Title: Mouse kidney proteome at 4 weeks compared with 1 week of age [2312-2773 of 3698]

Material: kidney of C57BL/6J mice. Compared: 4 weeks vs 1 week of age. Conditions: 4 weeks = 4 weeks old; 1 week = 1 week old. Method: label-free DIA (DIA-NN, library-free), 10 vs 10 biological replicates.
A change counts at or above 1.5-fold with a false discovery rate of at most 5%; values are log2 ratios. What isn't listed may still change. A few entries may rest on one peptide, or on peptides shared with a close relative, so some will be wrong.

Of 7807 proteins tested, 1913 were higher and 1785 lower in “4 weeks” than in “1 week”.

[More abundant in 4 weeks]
- Quinone oxidoreductase (Cryz) | +1.0
- Transmembrane protein 72 (Tmem72) | +1.0
- Isoamyl acetate-hydrolyzing esterase 1 homolog (Iah1) | +1.0
- Band 4.1-like protein 5 (Epb41l5) | +1.0
- Oxysterol-binding protein-related protein 8 (Osbpl8) | +1.0
- Tetratricopeptide repeat protein 19, mitochondrial (Ttc19) | +1.0
- Glycerol-3-phosphate dehydrogenase 1-like protein (Gpd1l) | +1.0
- Cytochrome c oxidase assembly factor 3 homolog, mitochondrial (Coa3) | +1.0
- Threonine synthase-like 1 (Thnsl1) | +1.0
- Neuronal-specific septin-3 (Septin3) | +1.0
- DCN1-like protein 2 (Dcun1d2) | +1.0
- Tensin-1 (Tns1) | +1.0
- Complex I assembly factor ACAD9, mitochondrial (Acad9) | +1.0
- 11-beta-hydroxysteroid dehydrogenase type 2 (Hsd11b2) | +1.0
- Monoglyceride lipase (Mgll) | +1.0
- Tyrosine--tRNA ligase, mitochondrial (Yars2) | +1.0
- Ubiquinone biosynthesis O-methyltransferase, mitochondrial (Coq3) | +1.0
- PDZ domain-containing protein GIPC2 (Gipc2) | +1.0
- Cystathionine beta-synthase (Cbs) | +1.0
- S-formylglutathione hydrolase (Esd) | +1.0
- Ubiquitin-like protein 3 (Ubl3) | +1.0
- Harmonin (Ush1c) | +1.0
- Protein kinase C and casein kinase substrate in neurons protein 2 (Pacsin2) | +1.0
- Neuron navigator 3 (Nav3) | +1.0
- Extracellular matrix protein 1 (Ecm1) | +1.0
- Voltage-gated potassium channel subunit beta-2 (Kcnab2) | +1.0
- 1-acyl-sn-glycerol-3-phosphate acyltransferase epsilon (Agpat5) | +1.0
- Acyl-CoA-binding domain-containing protein 5 (Acbd5) | +1.0
- Translational activator of cytochrome c oxidase 1 (Taco1) | +1.0
- Mitochondrial chaperone BCS1 (Bcs1l) | +1.0
- Long-chain specific acyl-CoA dehydrogenase, mitochondrial (Acadl) | +1.0
- NADPH-dependent 3-keto-steroid reductase Hsd3b4 (Hsd3b4) | +1.0
- Medium-chain acyl-CoA ligase ACSF2, mitochondrial (Acsf2) | +1.0
- Armadillo repeat-containing protein 1 (Armc1) | +1.0
- Dual specificity protein phosphatase 22 (Dusp22) | +1.0
- Centromere protein V (Cenpv) | +1.0
- Outer mitochondrial transmembrane helix translocase (Atad1) | +1.0
- Potassium channel subfamily K member 1 (Kcnk1) | +1.0
- Leukocyte surface antigen CD47 (Cd47) | +1.0
- Translation factor Guf1, mitochondrial (Guf1) | +1.0
- Carbonyl reductase [NADPH] 1 (Cbr1) | +1.0
- Long-chain-fatty-acid--CoA ligase 5 (Acsl5) | +1.0
- Glutamate--cysteine ligase regulatory subunit (Gclm) | +1.0
- Reticulon-1 (Rtn1) | +1.0
- MICOS complex subunit Mic10 (Micos10) | +1.0
- FUN14 domain-containing protein 1 (Fundc1) | +1.0
- Patatin-like phospholipase domain-containing protein 6 (Pnpla6) | +1.0
- Phosphatidylinositol 4,5-bisphosphate 3-kinase catalytic subunit beta isoform (Pik3cb) | +1.0
- Glutathione synthetase (Gss) | +1.0
- Parathyroid hormone/parathyroid hormone-related peptide receptor (Pth1r) | +1.0
- Protein piccolo (Pclo) | +1.0
- Mitochondrial import receptor subunit TOM5 homolog (Tomm5) | +1.0
- Solute carrier family 22 member 19 (Slc22a19) | +1.0
- Transmembrane protein 242 (Tmem242) | +1.0
- Coagulation factor IX (F9) | +1.0
- Interferon-induced very large GTPase 1 (Gvin1) | +1.0
- Sideroflexin-2 (Sfxn2) | +1.0
- Fucose mutarotase (Fuom) | +1.0
- CKLF-like MARVEL transmembrane domain-containing protein 6 (Cmtm6) | +1.0
- 4-hydroxy-2-oxoglutarate aldolase, mitochondrial (Hoga1) | +1.0
- Cytoplasmic polyadenylation element-binding protein 2 (Cpeb2) | +1.0
- Carnitine O-palmitoyltransferase 1, liver isoform (Cpt1a) | +1.0
- EH domain-containing protein 3 (Ehd3) | +1.0
- Guanine nucleotide-binding protein G(z) subunit alpha (Gnaz) | +1.0
- Complement component C8 gamma chain (C8g) | +1.0
- Ras-related protein M-Ras (Mras) | +1.0
- Thioredoxin reductase 1, cytoplasmic (Txnrd1) | +1.0
- Thymidine kinase 2, mitochondrial (Tk2) | +1.0
- Retinol dehydrogenase 14 (Rdh14) | +1.0
- Cytochrome c oxidase assembly factor 7 (Coa7) | +1.0
- Ankyrin-3 (Ank3) | +1.0
- Beta-1,3-galactosyl-O-glycosyl-glycoprotein beta-1,6-N-acetylglucosaminyltransferase (Gcnt1) | +1.0
- Rap guanine nucleotide exchange factor 3 (Rapgef3) | +1.0
- Glutamyl-tRNA(Gln) amidotransferase subunit B, mitochondrial (Gatb) | +1.0
- Small integral membrane protein 12 (Smim12) | +1.0
- Endonuclease G, mitochondrial (Endog) | +1.0
- ATP-binding cassette sub-family C member 10 (Abcc10) | +1.0
- Talin-2 (Tln2) | +1.0
- Protein FAM162A (Fam162a) | +1.0
- Glyoxylate reductase/hydroxypyruvate reductase (Grhpr) | +1.0
- Transient receptor potential cation channel subfamily V member 4 (Trpv4) | +1.0
- Prominin-1 (Prom1) | +1.0
- Zinc finger and BTB domain-containing protein 20 (Zbtb20) | +1.0
- ATP-binding cassette sub-family B member 10, mitochondrial (Abcb10) | +1.0
- Peroxisomal membrane protein PMP34 (Slc25a17) | +1.0
- Oxysterol-binding protein-related protein 6 (Osbpl6) | +1.0
- Mitochondrial Rho GTPase 1 (Rhot1) | +1.0
- Transcription elongation factor, mitochondrial (Tefm) | +1.0
- Serine protease hepsin (Hpn) | +0.9
- Transmembrane protein 50B (Tmem50b) | +0.9
- Proton-coupled zinc antiporter SLC30A1 (Slc30a1) | +0.9
- C-1-tetrahydrofolate synthase, cytoplasmic (Mthfd1) | +0.9
- Sideroflexin-3 (Sfxn3) | +0.9
- Glutathione S-transferase P 1 (Gstp1) | +0.9
- Cytochrome c oxidase assembly factor 5 (Coa5) | +0.9
- Inter-alpha-trypsin inhibitor heavy chain H5 (Itih5) | +0.9
- Ubiquinol-cytochrome-c reductase complex assembly factor 3 (Uqcc3) | +0.9
- Triokinase/FMN cyclase (Tkfc) | +0.9
- Beta-1,4-mannosyl-glycoprotein 4-beta-N-acetylglucosaminyltransferase (Mgat3) | +0.9
- ATP-dependent RNA helicase SUPV3L1, mitochondrial (Supv3l1) | +0.9
- Claudin-16 (Cldn16) | +0.9
- Aldo-keto reductase family 1, member B10 (aldose reductase) (Akr1b10) | +0.9
- tRNA (guanosine(18)-2'-O)-methyltransferase TARBP1 (Tarbp1) | +0.9
- Mitochondrial glutathione transporter SLC25A40 (Slc25a40) | +0.9
- Ferredoxin-2, mitochondrial (Fdx2) | +0.9
- Stress-70 protein, mitochondrial (Hspa9) | +0.9
- Intercellular adhesion molecule 1 (Icam1) | +0.9
- 3-ketoacyl-CoA thiolase A, peroxisomal (Acaa1a) | +0.9
- Mitochondrial inner membrane m-AAA protease component paraplegin (Spg7) | +0.9
- CDC42 small effector protein 1 (Cdc42se1) | +0.9
- Caveolae-associated protein 2 (Cavin2) | +0.9
- NADP-dependent malic enzyme, mitochondrial (Me3) | +0.9
- Dehydrogenase/reductase SDR family member 7B (Dhrs7b) | +0.9
- Neuronal membrane glycoprotein M6-a (Gpm6a) | +0.9
- Fructose-1,6-bisphosphatase 1 (Fbp1) | +0.9
- Glutathione S-transferase Mu 5 (Gstm5) | +0.9
- Neural cell adhesion molecule L1 (L1cam) | +0.9
- DNA-directed RNA polymerase I subunit RPA2 (Polr1b) | +0.9
- Lipopolysaccharide-responsive and beige-like anchor protein (Lrba) | +0.9
- Autotaxin (Enpp2) | +0.9
- Monocarboxylate transporter 1 (Slc16a1) | +0.9
- Sciellin (Scel) | +0.9
- Pantetheinase (Vnn1) | +0.9
- Bcl-2-like protein 2 (Bcl2l2) | +0.9
- Lysosomal acid lipase/cholesteryl ester hydrolase (Lipa) | +0.9
- Trypsin 10 (Try10) | +0.9
- Nicotinamide/nicotinic acid mononucleotide adenylyltransferase 3 (Nmnat3) | +0.9
- DnaJ homolog subfamily C member 11 (Dnajc11) | +0.9
- Lymphocyte antigen 6A-2/6E-1 (Ly6a) | +0.9
- Amine oxidase [flavin-containing] B (Maob) | +0.9
- Lipoyl amidotransferase LIPT1, mitochondrial (Lipt1) | +0.9
- Neutral ceramidase (Asah2) | +0.9
- Tetraspanin-33 (Tspan33) | +0.9
- Cytosolic 5'-nucleotidase 3A (Nt5c3a) | +0.9
- E3 ubiquitin-protein ligase LRSAM1 (Lrsam1) | +0.9
- Surfeit locus protein 1 (Surf1) | +0.9
- MANSC domain-containing protein 4 (Mansc4) | +0.9
- Glucosaminyl-phosphatidylinositol-acyltransferase PIGW (Pigw) | +0.9
- Glucose-6-phosphatase catalytic subunit 1 (G6pc1) | +0.9
- Induced myeloid leukemia cell differentiation protein Mcl-1 homolog (Mcl1) | +0.9
- Solute carrier family 13 member 1 (Slc13a1) | +0.9
- 1,5-anhydro-D-fructose reductase (Akr1e2) | +0.9
- Sodium-dependent multivitamin transporter (Slc5a6) | +0.9
- NFU1 iron-sulfur cluster scaffold homolog, mitochondrial (Nfu1) | +0.9
- Ribosome-releasing factor 2, mitochondrial (Gfm2) | +0.9
- Cytochrome c oxidase assembly protein COX11, mitochondrial (Cox11) | +0.9
- Geranylgeranyl transferase type-2 subunit alpha (Rabggta) | +0.9
- Nucleoside diphosphate kinase 3 (Nme3) | +0.9
- Glutaredoxin-2, mitochondrial (Glrx2) | +0.9
- Aldo-keto reductase family 1 member C13 (Akr1c13) | +0.9
- Mitochondrial import inner membrane translocase subunit TIM16 (Pam16) | +0.9
- Sodium channel protein type 7 subunit alpha (Scn7a) | +0.9
- TBC1 domain family member 2A (Tbc1d2) | +0.9
- Serine hydrolase-like protein (Serhl) | +0.9
- BCL2/adenovirus E1B 19 kDa protein-interacting protein 3 (Bnip3) | +0.9
- Dehydrogenase/reductase SDR family member 7 (Dhrs7) | +0.9
- Mitogen-activated protein kinase-binding protein 1 (Mapkbp1) | +0.9
- Peroxisome assembly protein 12 (Pex12) | +0.9
- F-box only protein 7 (Fbxo7) | +0.9
- Nondiscriminating glutamyl-tRNA synthetase EARS2, mitochondrial (Ears2) | +0.9
- ADP/ATP translocase 1 (Slc25a4) | +0.9
- Glutathione S-transferase Mu 2 (Gstm2) | +0.9
- Protein preY, mitochondrial (Pyurf) | +0.9
- Ethanolamine-phosphate cytidylyltransferase (Pcyt2) | +0.9
- Ferritin heavy chain (Fth1) | +0.9
- Transmembrane protein 33 (Tmem33) | +0.9
- Zinc finger protein 865 (Znf865) | +0.9
- Translation initiation factor IF-2, mitochondrial (Mtif2) | +0.9
- Mitochondrial import inner membrane translocase subunit TIM50 (Timm50) | +0.9
- ATPase inhibitor, mitochondrial (Atp5if1) | +0.9
- ATPase family AAA domain-containing protein 3A (Atad3a) | +0.9
- Small integral membrane protein 20 (Smim20) | +0.9
- Transcription factor A, mitochondrial (Tfam) | +0.9
- Tryptophan--tRNA ligase, mitochondrial (Wars2) | +0.9
- [Pyruvate dehydrogenase (acetyl-transferring)] kinase isozyme 2, mitochondrial (Pdk2) | +0.9
- Cyclin-dependent kinase 18 (Cdk18) | +0.9
- Kynurenine formamidase (Afmid) | +0.9
- Beta-1-syntrophin (Sntb1) | +0.9
- Beta-2-syntrophin (Sntb2) | +0.9
- Iron-sulfur cluster assembly 2 homolog, mitochondrial (Isca2) | +0.9
- V-type proton ATPase subunit B, kidney isoform (Atp6v1b1) | +0.9
- Glutamyl-tRNA(Gln) amidotransferase subunit A, mitochondrial (Qrsl1) | +0.9
- Diphosphomevalonate decarboxylase (Mvd) | +0.9
- Keratin, type I cytoskeletal 23 (Krt23) | +0.9
- Mitochondrial outer membrane protein SLC25A46 (Slc25a46) | +0.9
- Integrin alpha-7 (Itga7) | +0.9
- Complex I intermediate-associated protein 30, mitochondrial (Ndufaf1) | +0.9
- La ribonucleoprotein 1B (Larp1b) | +0.9
- Dystrobrevin beta (Dtnb) | +0.9
- Kynurenine--oxoglutarate transaminase 1 (Kyat1) | +0.9
- Retinoic acid-induced protein 2 (Rai2) | +0.9
- Type II inositol 1,4,5-trisphosphate 5-phosphatase (Inpp5b) | +0.9
- Transmembrane protein 120A (Tmem120a) | +0.9
- Adenylosuccinate synthetase isozyme 1 (Adss1) | +0.9
- Adenylate cyclase type 9 (Adcy9) | +0.9
- Frataxin, mitochondrial (Fxn) | +0.9
- 1,4-alpha-glucan-branching enzyme (Gbe1) | +0.9
- Ubiquinol-cytochrome c reductase complex assembly factor 2 (Uqcc2) | +0.9
- Equilibrative nucleobase transporter 1 (Slc43a3) | +0.9
- Evolutionarily conserved signaling intermediate in Toll pathway, mitochondrial (Ecsit) | +0.9
- H(+)/Cl(-) exchange transporter 4 (Clcn4) | +0.9
- Solute carrier family 25 member 32 (Slc25a32) | +0.9
- Mitochondrial adenyl nucleotide antiporter SLC25A25 (Slc25a25) | +0.9
- Protein SCO1 homolog, mitochondrial (Sco1) | +0.9
- Rho GTPase-activating protein 23 (Arhgap23) | +0.9
- Polyribonucleotide nucleotidyltransferase 1, mitochondrial (Pnpt1) | +0.9
- Cytochrome P450 4V2 (Cyp4v2) | +0.9
- Vesicle transport protein SFT2B (Sft2d2) | +0.9
- Heat shock protein beta-1 (Hspb1) | +0.9
- Polypeptide N-acetylgalactosaminyltransferase 14 (Galnt14) | +0.9
- CREB/ATF bZIP transcription factor (Crebzf) | +0.9
- Phosphatidylinositol 5-phosphate 4-kinase type-2 gamma (Pip4k2c) | +0.9
- Glutaminase liver isoform, mitochondrial (Gls2) | +0.9
- Peroxisomal leader peptide-processing protease (Tysnd1) | +0.9
- Insulin-like growth factor 1 (Igf1) | +0.9
- Zinc finger X-linked protein ZXDB (Zxdb) | +0.9
- Ester hydrolase C11orf54 homolog (Q91V76) | +0.9
- Mitochondrial inner membrane m-AAA protease component AFG3L1 (Afg3l1) | +0.9
- ADP-ribosylation factor 6 (Arf6) | +0.9
- UDP-glucuronosyltransferase 1-2 (Ugt1a2) | +0.9
- MICOS complex subunit Mic25 (Chchd6) | +0.9
- Proteinase-activated receptor 3 (F2rl2) | +0.9
- 5-hydroxymethyl-dUMP N-hydrolase (Dnph1) | +0.9
- Nuclear autoantigen Sp-100 (Sp100) | +0.9
- LRP2-binding protein (Lrp2bp) | +0.9
- TNF receptor-associated factor 3 (Traf3) | +0.9
- Protein FAM50B (Fam50b) | +0.9
- Transcription termination factor 2, mitochondrial (Mterf2) | +0.9
- Mitochondrial fission regulator 1-like (Mtfr1l) | +0.9
- Protein rogdi homolog (Rogdi) | +0.9
- FUN14 domain-containing protein 2 (Fundc2) | +0.9

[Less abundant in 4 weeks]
- 18S rRNA (guanine-N(7))-methyltransferase (Bud23) | -0.8
- Structural maintenance of chromosomes protein 1A (Smc1a) | -0.8
- Processing of 1, ribonuclease P/MRP family, (S. cerevisiae) (Pop1) | -0.8
- Protein phosphatase 1G (Ppm1g) | -0.8
- Beta-catenin-like protein 1 (Ctnnbl1) | -0.8
- Serine/threonine-protein phosphatase 2B catalytic subunit beta isoform (Ppp3cb) | -0.8
- SWI/SNF-related matrix-associated actin-dependent regulator of chromatin subfamily D member 2 (Smarcd2) | -0.8
- Splicing factor 3B subunit 2 (Sf3b2) | -0.8
- Heterogeneous nuclear ribonucleoprotein D0 (Hnrnpd) | -0.8
- Ubiquilin-2 (Ubqln2) | -0.8
- Alpha-1-antitrypsin 1-5 (Serpina1e) | -0.8
- Importin-5 (Ipo5) | -0.8
- Ataxin-10 (Atxn10) | -0.8
- Immunoglobulin kappa variable 6-15 (Igkv6-15) | -0.8
- Importin subunit alpha-1 (Kpna2) | -0.8
- Homeobox protein cut-like 1 (Cux1) | -0.8
- Splicing factor 3A subunit 2 (Sf3a2) | -0.8
- Splicing factor 1 (Sf1) | -0.8
- General transcription factor IIF subunit 2 (Gtf2f2) | -0.8
- Sec24-related gene family, member D (S. cerevisiae) (Sec24d) | -0.8
- Leukocyte receptor cluster member 8 homolog (Leng8) | -0.8
- Calcitonin gene-related peptide type 1 receptor (Calcrl) | -0.8
- Serine/threonine-protein kinase Sgk3 (Sgk3) | -0.8
- Stonin-1 (Ston1) | -0.8
- SAP domain-containing ribonucleoprotein (Sarnp) | -0.8
- Cyclin-dependent kinase 13 (Cdk13) | -0.8
- Poly(ADP-ribose) glycohydrolase (Parg) | -0.8
- E3 ubiquitin-protein ligase LNX (Lnx1) | -0.8
- RuvB-like 1 (Ruvbl1) | -0.8
- Alpha-1-antitrypsin 1-3 (Serpina1c) | -0.8
- Calcium homeostasis endoplasmic reticulum protein (Cherp) | -0.8
- Eukaryotic initiation factor 4A-III (Eif4a3) | -0.8
- Arginine/serine-rich coiled-coil protein 2 (Rsrc2) | -0.8
- Cyclin-dependent kinase 11B (Cdk11b) | -0.8
- GPI-anchor transamidase component GPAA1 (Gpaa1) | -0.8
- Lupus La protein homolog (Ssb) | -0.8
- Septin-11 (Septin11) | -0.8
- REST corepressor 1 (Rcor1) | -0.8
- Cystatin E/M (Cst6) | -0.8
- Fibulin-1 (Fbln1) | -0.8
- V-set and immunoglobulin domain-containing protein 10 (Vsig10) | -0.8
- Beta-catenin-interacting protein 1 (Ctnnbip1) | -0.8
- Anaphase-promoting complex subunit 7 (Anapc7) | -0.8
- Cleavage and polyadenylation specificity factor subunit 7 (Cpsf7) | -0.8
- DnaJ homolog subfamily C member 8 (Dnajc8) | -0.8
- Nuclear receptor coactivator 5 (Ncoa5) | -0.8
- Pre-mRNA-processing-splicing factor 8 (Prpf8) | -0.8
- YTH domain-containing protein 1 (Ythdc1) | -0.8
- Jupiter microtubule associated homolog 2 (Jpt2) | -0.8
- SH3 domain-containing kinase-binding protein 1 (Sh3kbp1) | -0.8
- Ran-binding protein 3 (Ranbp3) | -0.8
- Splicing factor 3A subunit 3 (Sf3a3) | -0.8
- Glycerol-3-phosphate acyltransferase 4 (Gpat4) | -0.8
- RISC-loading complex subunit TARBP2 (Tarbp2) | -0.8
- Melanoma-associated antigen D1 (Maged1) | -0.8
- Queuine tRNA-ribosyltransferase accessory subunit 2 (Qtrt2) | -0.8
- Undifferentiated embryonic cell transcription factor 1 (Utf1) | -0.8
- Tripeptidyl-peptidase 2 (Tpp2) | -0.8
- THO complex subunit 4 (Alyref) | -0.8
- Serine/arginine repetitive matrix protein 2 (Srrm2) | -0.8
- Serine/arginine-rich splicing factor 2 (Srsf2) | -0.8
- Deoxynucleotidyltransferase terminal-interacting protein 2 (Dnttip2) | -0.8
- Plasma kallikrein (Klkb1) | -0.8
- Coilin (Coil) | -0.8
- Ran-specific GTPase-activating protein (Ranbp1) | -0.8
- Insulin-like growth factor-binding protein 3 (Igfbp3) | -0.8
- Matrin-3 (Matr3) | -0.8
- Tyrosine-protein kinase transmembrane receptor ROR2 (Ror2) | -0.8
- PHD finger-like domain-containing protein 5A (Phf5a) | -0.8
- 5'-3' exonuclease PLD3 (Pld3) | -0.8
- Cleavage and polyadenylation specificity factor subunit 6 (Cpsf6) | -0.8
- Heme oxygenase 1 (Hmox1) | -0.8
- Serine/arginine-rich splicing factor 1 (Srsf1) | -0.8
- Exosome complex component RRP46 (Exosc5) | -0.8
- PCI domain-containing protein 2 (Pcid2) | -0.8
- SR-related and CTD-associated factor 4 (Scaf4) | -0.8
- Nuclear envelope phosphatase-regulatory subunit 1 (Cnep1r1) | -0.8
- Cleavage and polyadenylation specificity factor subunit 2 (Cpsf2) | -0.8
- Albumin (Alb) | -0.8
- Pleiotropic regulator 1 (Plrg1) | -0.8
- TOX high mobility group box family member 4 (Tox4) | -0.8
- RNA-binding protein with serine-rich domain 1 (Rnps1) | -0.8
- Protein AAR2 homolog (Aar2) | -0.8
- Nuclear pore complex protein Nup107 (Nup107) | -0.8
- Nucleotide exchange factor SIL1 (Sil1) | -0.8
- Polypyrimidine tract-binding protein 3 (Ptbp3) | -0.8
- Adrenocortical dysplasia protein (Acd) | -0.8
- Platelet-derived growth factor receptor beta (Pdgfrb) | -0.8
- Host cell factor 1 (Hcfc1) | -0.8
- Lysophosphatidylcholine acyltransferase 1 (Lpcat1) | -0.8
- Hepatoma-derived growth factor-related protein 2 (Hdgfl2) | -0.8
- E3 ubiquitin-protein ligase SMURF1 (Smurf1) | -0.8
- RNA 2'-O-methyltransferase FBLL1 (Fbll1) | -0.8
- U5 small nuclear ribonucleoprotein 40 kDa protein (Snrnp40) | -0.8
- Axin interactor, dorsalization-associated protein (Aida) | -0.8
- Centrosomal protein of 68 kDa (Cep68) | -0.8
- Neuroguidin (Ngdn) | -0.8
- Heterogeneous nuclear ribonucleoprotein U (Hnrnpu) | -0.8
- Pre-mRNA-processing factor 40 homolog A (Prpf40a) | -0.8
- Glypican-4 (Gpc4) | -0.8
- Protein disulfide-isomerase A5 (Pdia5) | -0.8
- Mortality factor 4-like protein 1 (Morf4l1) | -0.8
- Histone deacetylase complex subunit SAP30L (Sap30l) | -0.8
- Metallothionein-2 (Mt2) | -0.8
- Protein CDV3 (Cdv3) | -0.8
- Gamma-tubulin complex component 3 (Tubgcp3) | -0.8
- Immunoglobulin superfamily member 8 (Igsf8) | -0.8
- Structural maintenance of chromosomes protein 3 (Smc3) | -0.8
- ATP-dependent RNA helicase DDX50 (Ddx50) | -0.8
- Mediator of RNA polymerase II transcription subunit 15 (Med15) | -0.8
- Protein phosphatase 1, regulatory subunit 9A (Ppp1r9a) | -0.8
- Polypeptide N-acetylgalactosaminyltransferase 4 (Galnt4) | -0.8
- Cell division cycle 5-like protein (Cdc5l) | -0.8
- Sclerostin domain-containing protein 1 (Sostdc1) | -0.8
- Nuclear pore complex protein Nup93 (Nup93) | -0.8
- Elongator complex protein 1 (Elp1) | -0.8
- Thioredoxin-related transmembrane protein 4 (Tmx4) | -0.8
- E3 ubiquitin-protein ligase BRE1B (Rnf40) | -0.8
- Nucleolar protein 10 (Nol10) | -0.8
- SAFB-like transcription modulator (Sltm) | -0.8
- Retinoblastoma-binding protein 5 (Rbbp5) | -0.8
- tRNA N(3)-cytidine methyltransferase METTL2 (Mettl2) | -0.8
- Terminal uridylyltransferase 7 (Tut7) | -0.8
- DNA-directed RNA polymerases I, II, and III subunit RPABC5 (Polr2l) | -0.8
- Exosome complex component RRP45 (Exosc9) | -0.8
- RNA helicase (Ddx23) | -0.8
- Cell growth-regulating nucleolar protein (Lyar) | -0.8
- Septin-9 (Septin9) | -0.8
- Small nuclear ribonucleoprotein Sm D2 (Snrpd2) | -0.8
- Endoplasmic reticulum mannosyl-oligosaccharide 1,2-alpha-mannosidase (Man1b1) | -0.8
- Heparan N-sulfatase (Sgsh) | -0.8
- Tyrosine-protein kinase JAK3 (Jak3) | -0.8
- WD repeat-containing protein 70 (Wdr70) | -0.8
- WD repeat-containing protein 19 (Wdr19) | -0.8
- THO complex subunit 2 (Thoc2) | -0.8
- Aladin (Aaas) | -0.8
- Transformer-2 protein homolog beta (Tra2b) | -0.8
- Uncharacterized protein C19orf47 homolog (Q8R3Y5) | -0.8
- Cation-independent mannose-6-phosphate receptor (Igf2r) | -0.8
- Coagulation factor XIII A chain (F13a1) | -0.8
- Cohesin subunit SA-1 (Stag1) | -0.8
- Casein kinase I isoform epsilon (Csnk1e) | -0.8
- Protein O-mannosyl-transferase 2 (Pomt2) | -0.8
- Cohesin subunit SA-2 (Stag2) | -0.8
- Enhancer of mRNA-decapping protein 4 (Edc4) | -0.8
- Leucine-rich repeat-containing protein 41 (Lrrc41) | -0.8
- Cofilin-1 (Cfl1) | -0.8
- Histone lysine demethylase PHF8 (Phf8) | -0.8
- Microtubule-associated protein 1S (Map1s) | -0.8
- Heterochromatin protein 1-binding protein 3 (Hp1bp3) | -0.8
- DNA polymerase beta (Polb) | -0.8
- Gem (Nuclear organelle) associated protein 4 (Gemin4) | -0.8
- Zinc finger E-box-binding homeobox 2 (Zeb2) | -0.8
- Alpha-N-acetylgalactosaminidase (Naga) | -0.8
- E3 ubiquitin-protein ligase RBBP6 (Rbbp6) | -0.8
- E3 ubiquitin-protein transferase MAEA (Maea) | -0.8
- Asparagine synthetase [glutamine-hydrolyzing] (Asns) | -0.8
- SR-related and CTD-associated factor 8 (Scaf8) | -0.7
- U5 small nuclear ribonucleoprotein 200 kDa helicase (Snrnp200) | -0.7
- Deoxyuridine 5'-triphosphate nucleotidohydrolase (Dut) | -0.7
- Small nuclear ribonucleoprotein-associated protein B (Snrpb) | -0.7
- Ubiquitin-like protein ATG12 (Atg12) | -0.7
- Splicing factor 45 (Rbm17) | -0.7
- Symplekin (Sympk) | -0.7
- DNA mismatch repair protein Msh3 (Msh3) | -0.7
- Supervillin (Svil) | -0.7
- Serine/arginine-rich splicing factor 10 (Srsf10) | -0.7
- Heterogeneous nuclear ribonucleoprotein L-like (Hnrnpll) | -0.7
- THO complex subunit 6 homolog (Thoc6) | -0.7
- WD40 repeat-containing protein SMU1 (Smu1) | -0.7
- Dedicator of cytokinesis protein 7 (Dock7) | -0.7
- CCR4-NOT transcription complex subunit 1 (Cnot1) | -0.7
- Proteasome assembly chaperone 4 (Psmg4) | -0.7
- Nuclear pore complex protein Nup133 (Nup133) | -0.7
- Kinectin (Ktn1) | -0.7
- U4/U6 small nuclear ribonucleoprotein Prp4 (Prpf4) | -0.7
- Dephospho-CoA kinase domain-containing protein (Dcakd) | -0.7
- Putative RNA-binding protein Luc7-like 2 (Luc7l2) | -0.7
- ER degradation-enhancing alpha-mannosidase-like protein 3 (Edem3) | -0.7
- DCN1-like protein 4 (Dcun1d4) | -0.7
- Splicing factor 3B subunit 1 (Sf3b1) | -0.7
- U2 snRNP-associated SURP motif-containing protein (U2surp) | -0.7
- tRNA (guanine(37)-N(1))-methyltransferase (Trmt5) | -0.7
- Protein S100-A11 (S100a11) | -0.7
- Protein DEK (Dek) | -0.7
- RNA-binding motif, single-stranded-interacting protein 1 (Rbms1) | -0.7
- Tropomyosin alpha-4 chain (Tpm4) | -0.7
- Nuclear pore complex protein Nup88 (Nup88) | -0.7
- pre-mRNA 3' end processing protein WDR33 (Wdr33) | -0.7
- Heterogeneous nuclear ribonucleoprotein Q (Syncrip) | -0.7
- ATPase WRNIP1 (Wrnip1) | -0.7
- RNA-binding protein 26 (Rbm26) | -0.7
- H/ACA ribonucleoprotein complex subunit 2 (Nhp2) | -0.7
- Nucleolar protein 56 (Nop56) | -0.7
- Heterogeneous nuclear ribonucleoprotein U-like protein 1 (Hnrnpul1) | -0.7
- DNA-directed RNA polymerase I subunit RPA43 (Polr1f) | -0.7
- 52 kDa repressor of the inhibitor of the protein kinase (Thap12) | -0.7
- POU domain, class 3, transcription factor 3 (Pou3f3/Pou3f4) | -0.7
- 116 kDa U5 small nuclear ribonucleoprotein component (Eftud2) | -0.7
- Ubiquitin domain-containing protein UBFD1 (Ubfd1) | -0.7
- EGF domain-specific O-linked N-acetylglucosamine transferase (Eogt) | -0.7
- Nuclear receptor subfamily 2 group F member 6 (Nr2f6) | -0.7
- TSC22 domain family protein 2 (Tsc22d2) | -0.7
- Rab9 effector protein with kelch motifs (Rabepk) | -0.7
- BAG family molecular chaperone regulator 1 (Bag1) | -0.7
- Integrator complex subunit 3 (Ints3) | -0.7
- Protein-lysine N-trimethyltransferase SMYD5 (Smyd5) | -0.7
- tRNA-splicing endonuclease subunit Sen2 (Tsen2) | -0.7
- Protein PRRC2C (Prrc2c) | -0.7
- KH domain-containing, RNA-binding, signal transduction-associated protein 3 (Khdrbs3) | -0.7
- RNA-binding protein 8A (Rbm8a) | -0.7
- Apolipoprotein M (Apom) | -0.7
- Protein Wnt-5a (Wnt5a) | -0.7
- DNA-directed RNA polymerase III subunit RPC3 (Polr3c) | -0.7
- ICOS ligand (Icoslg) | -0.7
- Apolipoprotein E (Apoe) | -0.7
- Bis(monoacylglycero)phosphate synthase CLN5 (Cln5) | -0.7
- PAN2-PAN3 deadenylation complex subunit Pan3 (Pan3) | -0.7
- AN1-type zinc finger protein 6 (Zfand6) | -0.7
- Beta-glucuronidase (Gusb) | -0.7
- DNA polymerase epsilon subunit 3 (Pole3) | -0.7
- U6 snRNA-associated Sm-like protein LSm7 (Lsm7) | -0.7
- Cyclin-dependent kinase 17 (Cdk17) | -0.7
- Nucleolar RNA helicase 2 (Ddx21) | -0.7
- Transcriptional repressor p66 alpha (Gatad2a) | -0.7
- Sister chromatid cohesion protein PDS5 homolog A (Pds5a) | -0.7
- RNA-binding protein 7 (Rbm7) | -0.7
- Ribonucleoprotein PTB-binding 1 (Raver1) | -0.7
- SHC-transforming protein 1 (Shc1) | -0.7
- THO complex subunit 7 homolog (Thoc7) | -0.7
- Fetuin-B (Fetub) | -0.7